== Chlorocebus sabaeus RAPH1 Ras association (RalGDS/AF-6) and pleckstrin homology domains 1 ==

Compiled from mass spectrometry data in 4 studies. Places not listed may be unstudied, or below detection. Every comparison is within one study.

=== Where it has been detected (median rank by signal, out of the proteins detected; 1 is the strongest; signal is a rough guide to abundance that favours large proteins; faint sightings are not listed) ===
- Vero E6 cells  #1700 of 5100 (2 studies, 1300 to 2100)
- Vero E6 cells (Chlorocebus sabaeus with Severe acute respiratory syndrome coronavirus 2)  #1900 of 4400 (3 studies, 1200 to 3000)
- COS-7 cells  #2700 of 7900 (1 study)